== Human blood plasma lipids 2 h after a GLA-rich versus a control-fat meal ==

The same healthy adults ate, on different days, a test meal made with either borage oil, rich in gamma-linolenic acid (GLA, 18:3 n-6), or a control blend of corn, safflower, sunflower and olive oils. Plasma collected 2 h after each meal is compared here. Lipids were measured by reversed-phase LC with positive-mode electrospray mass spectrometry against internal standards.

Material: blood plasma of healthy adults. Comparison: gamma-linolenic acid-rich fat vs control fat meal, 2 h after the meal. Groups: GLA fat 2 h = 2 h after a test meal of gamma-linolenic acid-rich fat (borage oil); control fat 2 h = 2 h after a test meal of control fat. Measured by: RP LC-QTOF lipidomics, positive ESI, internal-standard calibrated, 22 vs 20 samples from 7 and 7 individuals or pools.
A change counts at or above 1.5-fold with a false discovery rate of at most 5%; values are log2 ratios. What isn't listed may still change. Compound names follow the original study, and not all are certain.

Of 205 compounds compared, 13 were higher and none lower in “GLA fat 2 h” than in “control fat 2 h”.

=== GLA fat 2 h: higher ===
metabolite	log2 fold change	consistent replicates
TG 54:8	+5.7	22/22
TG 54:9	+4.4	22/22
TG 48:6	+3.7	22/22
TG 60:4	+3.4	22/22
TG 58:4	+3.3	22/22
TG 58:5	+2.8	22/22
TG 52:6	+2.6	22/22
TG 48:5	+2.0	22/22
TG 54:7	+2.0	21/22
TG 50:6	+2.0	22/22
TG 58:6	+1.8	22/22
TG 56:9	+1.5	21/22
TG 56:4	+1.2	22/22

All the listed differences are higher after the borage oil meal and are triacylglycerols, mostly highly unsaturated, led by TG 54:8, 54:9 and 48:6, compositions that fit the incorporation of dietary 18:3 chains. The samples in each group are repeat test days from 7 individuals, not independent people.